**Saccharomyces cerevisiae RPT6 (26S proteasome regulatory subunit 8 homolog)**

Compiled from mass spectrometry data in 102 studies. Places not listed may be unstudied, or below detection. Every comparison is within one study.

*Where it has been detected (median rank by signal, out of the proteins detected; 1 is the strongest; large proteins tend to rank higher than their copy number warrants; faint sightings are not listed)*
meiotic cells | no. 300 of 2600 (1 study)
cultured cells | no. 480 of 2800 (92 studies, middle half 400 to 610)
colonies | no. 1000 of 2500 (1 study)

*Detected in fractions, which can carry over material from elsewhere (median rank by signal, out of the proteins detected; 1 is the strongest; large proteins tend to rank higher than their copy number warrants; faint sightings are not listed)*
cultured cells, carbonate-washed membranes | no. 140 of 2900 (1 study)
cultured cells, crude membranes | no. 230 of 3500 (1 study)
cultured cells, mitochondria | no. 530 of 4100 (1 study)
cultured cells, ribosomes | no. 420 of 1900 (1 study)
cultured cells, insoluble fraction | no. 560 of 3000 (2 studies, 430 to 680)
cultured cells, soluble fraction | no. 490 of 2200 (2 studies, 420 to 560)
cultured cells, cytosol | no. 530 of 2600 (1 study)
cultured cells, ER membranes, Rtn1 immunoisolation | no. 550 of 2300 (1 study)
cultured cells, ER membranes, Elo3 immunoisolation | no. 580 of 2100 (1 study)
cultured cells, nucleus | no. 800 of 3300 (1 study)
cultured cells, 1,000 g pellet | no. 1000 of 3900 (1 study)
cultured cells, chromatin | no. 1100 of 4300 (2 studies)

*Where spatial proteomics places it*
proteasome | yeast cells

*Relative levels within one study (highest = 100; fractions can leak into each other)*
fractions of cultured cells: cytosol 100, 1,000 g pellet 66, 3,000 g pellet 51, 6,000 g pellet 40, down to 12,000 g pellet 26

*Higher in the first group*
37 °C for 60 min vs 25 °C, Hsf1-depleted Msn2/4-deleted cells — Saccharomyces cerevisiae cells — 1.5-fold (n=3)

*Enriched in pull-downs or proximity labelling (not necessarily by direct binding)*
wild-type uS5-FTP pull-down vs FTP alone — FTP affinity purifications from Saccharomyces cerevisiae cells — quantified only in uS5 wild type (n=4)
Mcm4-GFP pull-down vs untagged control, both untreated — GFP-trap pull-downs from Saccharomyces cerevisiae W303 cells — 5.1-fold (n=4)
Mcm4-GFP pull-down vs untagged control, both with MMS — GFP-trap pull-downs from Saccharomyces cerevisiae W303 cells — 4.5-fold (n=3)
Pwp2-GFP pull-down vs GFP alone, both with empty vector — GFP-Trap pull-downs from baker's yeast cells — 2-fold (n=4)
Phb2-FLAG pull-down vs untagged wild-type control, LDS elution — anti-FLAG pull-downs from lysed mitochondria of Saccharomyces cerevisiae — 3-fold (n=3)

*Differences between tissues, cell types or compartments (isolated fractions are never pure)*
pellet vs supernatant fraction, unstressed — high-speed sedimentation fractions of cross-linked lysate of Saccharomyces cerevisiae cells expressing Myc-tagged Tpk3 — 2.7-fold lower (n=3)

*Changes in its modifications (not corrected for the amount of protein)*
S70 phosphorylation (Q01939): rapamycin for 1 h vs untreated, in npr1 deletion cells — Saccharomyces cerevisiae cells grown in synthetic dextrose complete medium — 1.8-fold lower (n=3)